# argX – probable glutamate--argW ligase in Haloferax volcanii [HVO_0046]

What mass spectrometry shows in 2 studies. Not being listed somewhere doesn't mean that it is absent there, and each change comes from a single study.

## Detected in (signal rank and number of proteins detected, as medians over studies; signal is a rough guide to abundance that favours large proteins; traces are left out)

cultured cells [no. 1000 of 2200 (1 study)]

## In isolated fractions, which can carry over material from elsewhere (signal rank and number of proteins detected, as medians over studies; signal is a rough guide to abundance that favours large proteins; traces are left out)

cultured cells, soluble fraction [no. 290 of 2200 (1 study)]
cultured cells, membranes [no. 390 of 2200 (1 study)]